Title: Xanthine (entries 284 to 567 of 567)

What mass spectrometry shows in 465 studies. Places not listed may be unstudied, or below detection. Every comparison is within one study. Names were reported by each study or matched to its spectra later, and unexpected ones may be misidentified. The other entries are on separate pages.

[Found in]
• embryonic cerebrospinal fluid (Mus musculus)	1 study
• colon mucosa (Mus musculus)	1 study
• extraocular muscle (Mus musculus)	1 study
• CAR-T cells (Mus musculus)	1 study
• CD8 CAR-T cells (Mus musculus)	1 study
• bladder (Mus musculus)	1 study
• pancreas (Mus musculus)	1 study
• thymus (Mus musculus)	1 study
• tongue (Mus musculus)	1 study
• microglia (Mus musculus)	1 study
• stomach contents (Mus musculus)	1 study
• proximal small intestine contents (Mus musculus)	1 study
• mid small intestine contents (Mus musculus)	1 study
• distal small intestine contents (Mus musculus)	1 study
• white adipose tissue (Mus musculus)	1 study
• amygdala (Mus musculus)	1 study
• bronchoalveolar lavage fluid (Mus musculus)	1 study
• bone marrow-derived macrophages (Mus musculus with Escherichia coli)	1 study
• extensor digitorum longus muscle (Mus musculus)	1 study
• soleus muscle (Mus musculus)	1 study
• lung tumor-derived cell lines (Mus musculus)	1 study
• brown adipose tissue (Mus musculus)	1 study
• MPNST cell lines (Mus musculus)	1 study
• astrocytes (Mus musculus)	1 study
• small cell lung cancer cells (Mus musculus)	1 study
• T cells (Mus musculus)	1 study
• leaf (Oryza sativa)	1 study
• rumen fluid (Ovis aries)	1 study
• fruit (Phoenix dactylifera)	1 study
• cultured cells (Plasmodium falciparum)	1 study
• cultured cells (Porphyromonas gingivalis)	1 study
• cultured cells (Prochlorococcus marinus with Prochlorococcus phage P-SSP7)	1 study
• duodenum (Rattus norvegicus)	1 study
• ileum (Rattus norvegicus)	1 study
• amniotic fluid (Rattus norvegicus)	1 study
• retina (Rattus norvegicus)	1 study
• renal medulla (Rattus norvegicus)	1 study
• blood serum (Rattus norvegicus)	1 study
• esophageal epithelium (Rattus norvegicus)	1 study
• cortex (Rattus norvegicus)	1 study
• gastrocnemius muscle (Rattus norvegicus)	1 study
• skeletal muscle (vastus lateralis) (Rattus norvegicus)	1 study
• kidney (Rattus norvegicus)	1 study
• adrenal gland (Rattus norvegicus)	1 study
• colon (Rattus norvegicus)	1 study
• spleen (Rattus norvegicus)	1 study
• ovary (Rattus norvegicus)	1 study
• small intestine (Rattus norvegicus)	1 study
• brown adipose tissue (Rattus norvegicus)	1 study
• white adipose tissue (Rattus norvegicus)	1 study
• vena cava (Rattus norvegicus)	1 study
• cerebrospinal fluid (Rattus norvegicus)	1 study
• cerebral cortex (Rattus norvegicus)	1 study
• cultured cells (Salmonella enterica subsp. enterica serovar Typhimurium)	1 study
• cultured cells (Sinorhizobium meliloti)	1 study
• cultured cells (Streptococcus gordonii)	1 study
• cultured cells (Streptococcus mutans)	1 study
• cultured cells (Streptococcus oralis)	1 study
• feces (Sus scrofa)	1 study
• feces (Sus scrofa with Escherichia coli)	1 study
• liver (Sus scrofa)	1 study
• blood plasma (Tamiasciurus hudsonicus)	1 study
• flag leaf (Triticum aestivum)	1 study
• cultured cells (Trypanosoma brucei brucei)	1 study
• seed (Vigna unguiculata)	1 study
• wine (Vitis vinifera)	1 study
• tadpole (Xenopus tropicalis)	1 study
• whole tadpole (Xenopus tropicalis)	1 study
• small intestine contents (microbial community with Mus musculus)	1 study
• cecal contents (microbial community with Mus musculus)	1 study
• stromatolite mat (microbial community)	1 study
• dental plaque (microbial community with Homo sapiens)	1 study
• cecal microbiota (microbial community)	1 study
• open ocean surface seawater (microbial community)	1 study
• feces (microbial community with Canis lupus familiaris)	1 study
• feces (microbial community with Mus musculus)	1 study
• coastal seawater (microbial community)	1 study
• open ocean seawater (microbial community)	1 study
• seawater (microbial community)	1 study
• sea ice (microbial community)	1 study
• lake water column (microbial community)	1 study
• oceanic water column (microbial community)	1 study

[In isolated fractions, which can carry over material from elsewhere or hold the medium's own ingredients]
• culture medium (Mus musculus)	3 studies
• cultured cells, culture medium (Escherichia coli)	2 studies
• culture medium (Homo sapiens)	2 studies
• HL-1 cells, culture medium (Mus musculus)	2 studies
• cultured cells, culture medium (Acinetobacter johnsonii)	1 study
• cultured cells, culture medium (Acinetobacter radioresistens)	1 study
• cultured cells, culture medium (Acutalibacter muris)	1 study
• cultured cells, culture medium (Akkermansia muciniphila)	1 study
• cultured cells, culture medium (Bacteroides caecimuris)	1 study
• cultured cells, culture medium (Bifidobacterium animalis)	1 study
• cultured cells, culture medium (Blautia coccoides)	1 study
• cultured cells, culture medium (Clostridium innocuum)	1 study
• cultured cells, culture medium (Enterococcus faecalis)	1 study
• cultured cells, culture medium (Flavonifractor plautii)	1 study
• oral keratinocytes, culture medium (Homo sapiens)	1 study
• BeWo cells, culture medium (Homo sapiens)	1 study
• breast milk, fat fraction (Homo sapiens)	1 study
• breast milk, skim fraction (Homo sapiens)	1 study
• HT-29 cells, culture medium (Homo sapiens)	1 study
• Caco-2 cells, culture medium (Homo sapiens)	1 study
• cardiac fibroblasts, culture medium (Homo sapiens)	1 study
• induced neural stem cells, culture medium (Homo sapiens)	1 study
• BT-474 cells, culture medium (Homo sapiens)	1 study
• CAR-T cells, culture medium (Homo sapiens)	1 study
• erythrocyte culture medium, culture medium (Homo sapiens with Babesia divergens)	1 study
• cultured cells, culture medium (Limosilactobacillus reuteri)	1 study
• cultured cells, culture medium (Muribaculum intestinale)	1 study
• skeletal muscle, mitochondrial matrix (Mus musculus)	1 study
• skeletal muscle, extramitochondrial buffer (Mus musculus)	1 study
• skeletal muscle, mitochondria (Mus musculus)	1 study
• heart interstitial fluid, interstitial fluid (Mus musculus)	1 study
• kidney interstitial fluid, interstitial fluid (Mus musculus)	1 study
• liver interstitial fluid, interstitial fluid (Mus musculus)	1 study
• lung interstitial fluid, interstitial fluid (Mus musculus)	1 study
• mesenchymal stem cells, cytosol (Mus musculus)	1 study
• mesenchymal stem cells, mitochondria (Mus musculus)	1 study
• brain, tissue homogenate supernatant (Mus musculus with Staphylococcus aureus)	1 study
• galea, tissue homogenate supernatant (Mus musculus with Staphylococcus aureus)	1 study
• periprosthetic tissue, tissue homogenate supernatant (Mus musculus with Staphylococcus aureus)	1 study
• HEC-1-A cells, culture medium (Streptococcus pyogenes with Homo sapiens)	1 study
• cultured cells, culture medium (Turicimonas muris)	1 study
• cultured cells, culture medium (Veillonella parvula)	1 study
• reactor water, culture medium (microbial community)	1 study

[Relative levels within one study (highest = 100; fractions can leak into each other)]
• Canis lupus familiaris: duodenum 100, ileum 72, colon 13, rectum 11
• Mus musculus: olfactory bulb 100, midbrain 52, cerebral cortex 41, thalamus 40, down to cerebellum 12
• Mus musculus: kidney 100, liver 78, heart 56, lung 33

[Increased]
• after exhaustive exercise vs at rest [dried blood spots of healthy adult women]: 2.5x (n=55)
• after exhaustive exercise vs at rest [dried blood spots of healthy adult men]: 2.8x (n=66)
• immediately after 90-minute run vs before run [plasma of young adult volunteers]: 2.2x (n=19)
• 60 min after 90-minute run vs before run [plasma of young adult volunteers]: 1.7x (n=19)
• nonalcoholic fatty liver disease vs healthy control [blood plasma of adult humans]: 1.6x (n=18)
• immediately after sprint-interval exercise vs before exercise [blood plasma of untrained adult men in the sprint-interval exercise arm]: 2.7x (n=10)
• 3 h after sprint-interval exercise vs before exercise [blood plasma of untrained adult men in the sprint-interval exercise arm]: 3.3x (n=10)
• 24 h fasted vs fed, both saline-treated [serum of adult male mice]: 41x (n=4)
• immediately after race walking vs before exercise [serum of male student race walkers]: 2.2x (n=19)
• immediately after race walk vs before race walk [serum of male student race-walking athletes]: 2.1x (n=19)
• LPS + IFN-gamma (18 h) vs untreated, in wild-type cells [bone marrow-derived macrophages from mice]: 1.5x (n=4)
• LPS + IFN-gamma (18 h) vs untreated, in Hif1a knockout cells [bone marrow-derived macrophages from mice]: 1.9x (n=4)
• LPS priming and ATP stimulation vs untreated [bone marrow-derived macrophages from mice, cultured with L929-conditioned medium]: 5.3x (n=4)
• PTEN and TP53 knockout vs wild type, both 4 months old [human iPSC-derived brain organoids]: 3.8x (n=5)
• PTEN, TP53, CDKN2A and CDKN2B knockout vs wild type, both 4 months old [human iPSC-derived brain organoids]: 2.6x (n=5)
• PTEN, TP53 and NF1 knockout vs wild type, all 4 months old [human iPSC-derived brain organoids]: 3.7x (n=5)
• 5 uM Fasnall vs untreated [human BT-474 breast cancer cells (intracellular metabolites)]: 2.4x (n=3)
• 40 uM Fasnall vs untreated [human BT-474 breast cancer cells (intracellular metabolites)]: 3.2x (n=3)
• 40 uM Fasnall plus 5 mM dimethylmalonate vs 40 uM Fasnall alone [human BT-474 breast cancer cells (intracellular metabolites)]: 1.6x (n=3)
• Fbxo7 LacZ/LacZ mutant vs wild type, both activated for 48 h [CD4+ T cells isolated from spleens of Fbxo7 LacZ mice and activated in culture with anti-CD3 and anti-CD28]: 1.6x (n=6)
• 30 h after C. difficile challenge vs before challenge [cecal content of cefoperazone-treated adult C57BL/6 mice]: 12x (n=7)
• DSS colitis (1.5% DSS for 5 days) vs control [cecal contents of C57BL/6 mice]: 2.9x (n=5)
• conventional microbiota vs germ-free [cecal contents of adult male Swiss Webster mice]: 4.4x (n=3)
• bacterial meningitis vs non-infectious controls [cerebrospinal fluid of HIV-negative adults undergoing lumbar puncture for suspected meningitis]: 3.3x (n=43)
• LPM 20 h vs LPM 4 h [Salmonella Typhimurium ATCC 14028 cells grown in Luria-Bertani medium]: 2.4x (n=3)
• ridA Rid2 Rid7 triple knockout vs wild type [Salmonella enterica cells grown in M9 minimal medium]: 2.2x (n=6)
• Bacteroides caecimuris culture vs uninoculated medium [culture supernatant of Bacteroides caecimuris grown anaerobically in modified BHI broth vs uninoculated modified BHI broth processed like culture supernatants]: 2.6x (n=4)
• Muribaculum intestinale culture vs uninoculated medium [culture supernatant of Muribaculum intestinale grown anaerobically in modified BHI broth vs uninoculated modified BHI broth processed like culture supernatants]: 3.3x (n=4)
• Flavonifractor plautii culture vs uninoculated medium [culture supernatant of Flavonifractor plautii grown anaerobically in modified BHI broth vs uninoculated modified BHI broth processed like culture supernatants]: 5.2x (n=4)
• pucD mutant vs wild type, no drug [spent culture medium of Veillonella parvula SKV38 grown in SK medium with nitrate]: 32x (n=4)
• xdh mutant vs wild type, no drug [spent culture medium of Veillonella parvula SKV38 grown in SK medium with nitrate]: 23x (n=4)
• 4 h methionine removal vs 0 h (methionine-supplemented) [met6 knockout Saccharomyces cerevisiae CEN.PK cells]: 11x (n=3)
• 15 h methionine removal vs 0 h (methionine-supplemented) [met6 knockout Saccharomyces cerevisiae CEN.PK cells]: 6.9x (n=3)
• 0.15 mM MnCl2 vs untreated [Bacillus subtilis mneP mneS mutant cells grown in LB]: 1.8x (n=3)
• 0.15 mM MnCl2 vs untreated [Bacillus subtilis yqgC sodA double mutant cells grown in LB]: 1.8x (n=3)
• yqgC sodA mutant vs wild type, both with 0.15 mM MnCl2 [Bacillus subtilis yqgC sodA double mutant cells grown in LB vs Bacillus subtilis CU1065 cells grown in LB]: 13x (n=3)
• high-dose P-SSP7 infection vs no virus, 36 h [non-axenic Prochlorococcus MED4 cultures with associated heterotrophic bacteria]: 5.9x (n=3)
• Babesia divergens infection vs uninfected [culture supernatant of human A+ erythrocyte cultures]: 10x (n=5)
• week 2 vs week 1 after diagnosis [stool of people with primary Clostridioides difficile infection]: 2.4x (n=46)
• week 4 vs week 1 after diagnosis [stool of people with primary Clostridioides difficile infection]: 3.8x (n=36)
• age 2 months vs birth [feces of infants and young children]: 2.1x (n=40)
• age 6 months vs birth [feces of infants and young children]: 1.8x (n=40)
• age 24 months vs birth [feces of infants and young children]: 4.7x (n=40)
• high-cellulose purified diet with 8% inulin vs low-fiber purified diet, both with anti-PD-1 [feces of female C57BL/6J mice bearing subcutaneous tumors]: 9.1x (n=6)
• specific pathogen free microbiota vs germ-free [feces of adult male C57BL/6 mice]: 8x (n=6)
• high temperature vs control temperature, 7 days [flag leaves of bread wheat cultivar Sonalika]: 4.5x (n=6)
• high temperature vs control temperature, 10 days [flag leaves of stay-green bread wheat genotype]: 3.1x (n=6)
• 11-day hindlimb immobilization vs control [gastrocnemius muscle of 4-month-old male FoxO1,3,4flox/flox mice]: 1.7x (n=4)
• paclitaxel (24 h) vs untreated [human HCT-116 colorectal cancer cells]: 2.1x (n=4)
• 24-month-old vs 3-month-old [heart of female C57BL/6NCrl mice]: 1.8x (n=7)
• 24-month-old vs 3-month-old [heart of male C57BL/6NCrl mice]: 1.9x (n=7)
• DCVC (12 h) vs untreated [human HTR-8/SVneo trophoblast cells]: 1.6x (n=5)
• ischemia-reperfusion injury vs sham [kidney of adult male C57BL/6 mice 21 days after unilateral renal surgery]: 1.9x (n=4)
• warm ischaemia (10-60 min) after resection vs intraoperative in vivo sampling [human adjacent normal kidney tissue from patients with clear cell renal cell carcinoma]: 4.5x (n=5)
• olaparib (320 uM, 24 h) vs untreated [human Kuramochi ovarian cancer cells, drug-naive parental]: 3.2x (n=3)
• CID661578 (10 µM, 24 h) vs DMSO [whole 5 dpf zebrafish larvae (pools of 10)]: 1.7x (n=6)
• ndufs2-/- vs wild type [whole 7-day-old zebrafish larvae]: 2.6x (n=3)
• high-fat diet vs chow diet [liver of adult male C57BL/6 mice]: 2.5x (n=4)
• high-fat diet vs normal chow diet [liver of adult male and female C57BL/6J mice]: 1.8x (n=39)
• squamous cell carcinoma vs adenocarcinoma [resected lung tumours from patients with lung cancer]: 2.3x (n=16)
• inosine vs vehicle, both in 2,000 nM folic acid [mouse erythroleukemia (MEL) cells]: 8.5x (n=3)
• inosine vs vehicle, both in 100 nM folic acid [mouse erythroleukemia (MEL) cells]: 7.3x (n=3)
• 100 nM folic acid for 4 days vs 2,000 nM folic acid [mouse erythroleukemia (MEL) cells in culture]: 1.7x (n=4)
• LCT-MCT ketogenic diet vs control diet [WM3311 human melanoma xenograft tumors in mice]: 2.6x (n=9)
• Leishmania donovani infection (12 h) vs uninfected [human monocyte-derived macrophages differentiated with M-CSF]: 1.6x (n=7)
• day 14 vs day 3 post-infection [periprosthetic tissue homogenate supernatant from C57BL/6J mice with S. aureus prosthetic joint infection]: 1.6x (n=5)
• engulfing apoptotic cells vs unexposed [LPS-primed murine peritoneal macrophages sorted by flow cytometry]: 2.8x (n=3)
• Babesia divergens infection vs uninfected [human A+ erythrocyte cultures (pellets)]: 19x (n=3)
• people living with HIV on antiretroviral therapy vs healthy controls [saliva of human adults]: 2.7x (n=22)
• E8I-Cre ATF4 transgene expression vs no-Cre control [CD3/CD28-activated OT-1 T cells from mouse splenocytes]: 2.4x (n=4)
• six-member bacterial community vs germ-free [urine of adult male Swiss Webster mice]: 9.4x (n=3)
• 3 weeks before death vs more than 12 weeks before death [urine of patients with lung cancer]: 1.7x (n=12)
• human IMPDH2 S160del overexpression vs uninjected [whole stage 41 Xenopus tropicalis tadpoles]: 2.6x (n=5)
• human IMPDH2 S160del vs wild-type human IMPDH2 overexpression [whole stage 41 Xenopus tropicalis tadpoles]: 3.1x (n=5)

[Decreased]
• Rickettsia parkeri infection (4 days) vs mock-infected [human A549 cells]: 1.6x (n=5)
• Forodesine (2 µM) vs no Forodesine, both with TNF-alpha and IL-1alpha, in Ent2 knockout [primary astrocytes cultured from brains of postnatal day 1 mice]: 1.7x (n=7)
• aged vs young [blood plasma of C57BL/6 mice]: quantified only in young (n=5)
• 4 h after mixed meal vs fasting, first eating-schedule group [plasma of healthy adults in a crossover eating-schedule trial]: 1.5x (n=14)
• 4 h after mixed meal vs fasting, second eating-schedule group [plasma of healthy adults in a crossover eating-schedule trial]: 1.7x (n=15)
• continuous isoflurane anesthesia vs cervical dislocation [serum of adult male C57BL/6J mice]: 110x (n=7)
• ketamine anesthesia vs cervical dislocation [serum of adult male C57BL/6J mice]: 110x (n=7)
• pentobarbital anesthesia vs cervical dislocation [serum of adult male C57BL/6J mice]: 63x (n=7)
• 8% hypoxia for 2 days vs normoxia [serum of mice]: 14x (n=8)
• 5-fluorouracil vs untreated [blood serum of female BALB/c nude mice bearing MDA-MB-231 breast cancer xenografts]: 3.1x (n=5)
• mild COVID-19 vs SARS-CoV-2 negative [serum of patients tested for SARS-CoV-2]: 1.6x (n=17)
• IL-4 (20 ng/ml, 16 h) vs untreated, in wild-type [bone marrow-derived macrophages from C57BL/6J mice]: 2.8x (n=4)
• heat-killed E. coli (18 h) vs untreated [bone marrow-derived macrophages from WT mice]: 2.9x (n=6)
• HIP human amylin transgenic vs wild type [brain of 1-year-old rats]: 3.3x (n=10)
• bleomycin (1 week) vs saline [bronchoalveolar lavage fluid of adult male C57BL/6 mice]: 6.5x (n=6)
• bleomycin (4 weeks) vs saline [bronchoalveolar lavage fluid of adult male C57BL/6 mice]: 3.6x (n=6)
• Th17 conditions vs no added cytokines, wild type [in vitro differentiated CD4+ T cells from wild-type C57BL/6 mice]: 1.6x (n=3)
• streptomycin treatment vs untreated [cecal contents of adult C57BL/6 mice]: quantified only in Cecum control (n=4)
• high-fat diet (placebo water) vs chow diet [cecal contents of C57BL/6J mice]: 2x (n=3)
• vancomycin vs placebo, both on high-fat diet [cecal contents of 129S1/SvImJ mice]: 1.8x (n=4)
• metronidazole vs placebo, both on high-fat diet [cecal contents of 129S6/SvEvTac mice]: 6.4x (n=4)
• vancomycin vs placebo, both on high-fat diet [cecal contents of 129S6/SvEvTac mice]: 9x (n=4)
• vancomycin vs placebo, both on high-fat diet [cecal contents of C57BL/6J mice]: 3x (n=4)
• Clostridium sporogenes mono-colonization vs germ-free [cecal contents of adult male Swiss Webster mice]: 2.7x (n=4)
• post-stroke depression model vs sham operation [brain cortex of rats]: 1.9x (n=6)
• day 18 of induction therapy (including pegylated asparaginase) vs diagnosis before treatment [cerebrospinal fluid of pediatric acute lymphoblastic leukemia patients]: 1.6x (n=57)
• pSymB deletion vs wild type [intracellular metabolites of Sinorhizobium meliloti Rm2011 cells grown in M9 minimal medium with sucrose]: 1.7x (n=5)
• Clostridium innocuum culture vs uninoculated medium [culture supernatant of Clostridium innocuum grown anaerobically in modified BHI broth vs uninoculated modified BHI broth processed like culture supernatants]: 2.8x (n=4)
• Enterococcus faecalis culture vs uninoculated medium [culture supernatant of Enterococcus faecalis grown anaerobically in modified BHI broth vs uninoculated modified BHI broth processed like culture supernatants]: 1.7x (n=4)
• Enterocloster clostridioformis culture vs uninoculated medium [culture supernatant of Enterocloster clostridioformis grown anaerobically in modified BHI broth vs uninoculated modified BHI broth processed like culture supernatants]: 500x (n=4)
• 20 mM phosphate vs low phosphate, both iron-replete, 6 h [Cryptococcus neoformans H99 cells grown in liquid culture]: 2.4x (n=4)
• stromal cell conditioned medium vs unconditioned medium [culture medium conditioned by mouse OP9 stromal cells vs DMEM culture medium incubated without cells]: 12x (n=5)
• amoxicillin vs vehicle [luminal contents of the distal small intestine of C57BL/6 mice]: 1.9x (n=6)
• PP2Cm conditional knockout vs control [L4-L5 dorsal root ganglia of adult mice injected with AAV9-Pirt]: 1.8x (n=6)
• pentobarbital anesthesia vs cervical dislocation [epididymal white adipose tissue of adult male C57BL/6J mice]: 1.7x (n=8)
• Escherichia coli colonization vs germ-free [feces of germ-free C57BL/6 mice]: quantified only in germ-free (n=3)
• clindamycin with placebo (days 26-28) vs baseline [feces of healthy adult domestic shorthair cats]: 3.3x (n=8)
• clindamycin with synbiotic (days 26-28) vs baseline [feces of healthy adult domestic shorthair cats]: 3.1x (n=8)
• clindamycin with placebo (end of 21-day treatment) vs baseline [feces of healthy adult domestic shorthair research cats]: 12x (n=4)
• clindamycin with synbiotic (end of 21-day treatment) vs baseline [feces of healthy adult domestic shorthair research cats]: 5.5x (n=7)
• exclusive enteral nutrition diet vs omnivore diet [stool of healthy adult volunteers]: 1.9x (n=10)
• Clostridium sporogenes mono-colonization vs germ-free [feces of adult male Swiss Webster mice]: 4.6x (n=4)
• mutant IDH1 (NPAI) vs NPA [neurosphere cultures of primary glioblastoma cells from mice]: 2.2x (n=4)
• MGB30 (24 h) vs untreated [human HCT-116 colorectal cancer cells]: 2x (n=4)
• MGB32 (24 h) vs untreated [human HCT-116 colorectal cancer cells]: 3.9x (n=4)
• continuous isoflurane anesthesia vs cervical dislocation [heart of adult male C57BL/6J mice]: 20x (n=8)
• ketamine anesthesia vs cervical dislocation [heart of adult male C57BL/6J mice]: 4.4x (n=8)
• pentobarbital anesthesia vs cervical dislocation [heart of adult male C57BL/6J mice]: 17x (n=8)
• human amylin transgenic (HIP) vs wild type [heart tissue of 1-year-old rats]: 4.8x (n=8)
• CHCHD10 S59L/+ knock-in vs wild type [heart of symptomatic mice]: 1.5x (n=12)
• fabT mutant S. pyogenes (16 h) vs uninoculated [culture supernatant of human HEC-1-A endometrial cancer cells]: 4.1x (n=3)
• MuRF1 shRNA vs scrambled shRNA, no stretch [culture medium of HL-1 atrial cardiomyocyte cells transduced with MuRF1 shRNA adenovirus vs culture medium of HL-1 atrial cardiomyocyte cells transduced with scrambled shRNA adenovirus]: quantified only in Scramble no stretch (n=6)
• olaparib-resistant (T320) vs drug-naive parental, both off drug [human Kuramochi ovarian cancer cells adapted to 320 uM olaparib vs human Kuramochi ovarian cancer cells, drug-naive parental]: 2.1x (n=3)
• CDAHFD for 1 week vs standard chow diet [liver of adult male C57BL/6J mice]: 3.5x (n=6)
• CDAHFD for 8 weeks vs standard chow diet [liver of adult male C57BL/6J mice]: 2.9x (n=6)
• CDAHFD for 12 weeks vs standard chow diet [liver of adult male C57BL/6J mice]: 3.3x (n=6)
• continuous isoflurane anesthesia vs cervical dislocation [liver of adult male C57BL/6J mice]: 19x (n=8)
• ketamine anesthesia vs cervical dislocation [liver of adult male C57BL/6J mice]: 6.8x (n=8)
• pentobarbital anesthesia vs cervical dislocation [liver of adult male C57BL/6J mice]: 31x (n=8)
• human amylin transgenic (HIP) vs wild type [liver of 1-year-old rats]: 1.6x (n=10)
• ozone vs air, both on control water [lung tissue of adult male C57BL/6J mice]: 59x (n=8)
• hyperoxia (>95% O2) vs room air, saline-treated [lungs of adult female C57BL/6 mice]: 3.8x (n=3)
• hyperoxia (>95% O2) vs room air, saline-treated [lungs of adult male C57BL/6 mice]: 3.1x (n=3)
• hyperoxia (>95% O2) vs room air, saline-treated [lungs of adult female C3H/HeN mice]: 2.3x (n=3)
• chemoresistant NCI/ADR-RES vs chemosensitive parental OVCAR-8 cells [human NCI/ADR-RES cancer cells vs human OVCAR-8 ovarian cancer cells]: 2.1x (n=4)
• ceftriaxone (1 h) vs untreated [NIH 3T3 mouse fibroblast cells]: 15x (n=4)
• 4 °C with agitation vs 22 °C with agitation, day 7 of storage [donated human platelet concentrates in plasma]: 1.8x (n=8)
• 4 °C with agitation vs 22 °C with agitation, day 14 of storage [donated human platelet concentrates in plasma]: 1.7x (n=8)
• 4 °C without agitation vs 22 °C with agitation, day 7 of storage [donated human platelet concentrates in plasma]: 1.9x (n=8)
• 4 °C without agitation vs 22 °C with agitation, day 14 of storage [donated human platelet concentrates in plasma]: 1.9x (n=8)
• melanized pupae vs red-eye pupae [whole pupae of the alfalfa leafcutting bee Megachile rotundata]: 3.5x (n=20)
• germinated 24 h (30 °C, 6 h light, 110% water) vs soaked 5 h [seeds of cowpea (Vigna unguiculata)]: 2.8x (n=3)
• 35 °C vs 25 °C germination, both dark and 80% water [seeds of cowpea (Vigna unguiculata)]: 2.8x (n=3)
• 7 Gy irradiation vs not irradiated, both saline-infused [spleen of mice]: 1.7x (n=4)
• 9 Gy irradiation vs not irradiated, both saline-infused [spleen of mice]: 2.4x (n=4)
• 10 Gy irradiation vs not irradiated, both saline-infused [spleen of mice]: 2.3x (n=4)
• 11 Gy irradiation vs not irradiated, both saline-infused [spleen of mice]: 1.6x (n=4); this study has 2 more such comparisons

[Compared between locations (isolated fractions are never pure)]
• cerebellum vs cerebral cortex, both 16 weeks old [Mus musculus]: 2.7x lower (n=16)
• cerebellum vs cerebral cortex [brain regions of 92-week-old wild-type C57BL/6N mice]: 2.8x lower (n=16)
• olfactory bulb vs cerebral cortex [brain regions of 92-week-old wild-type C57BL/6N mice]: 2.4x higher (n=15)
• soft tissue sarcoma vs skeletal muscle [tissue from tumour-bearing Pax7-CreER; p53 floxed; LSL-NrasG12D mice after 4-OHT induction and a 6 h fast]: 1.9x higher (n=5)
• tumor interstitial fluid vs plasma [Mus musculus]: 2.1x higher (n=14)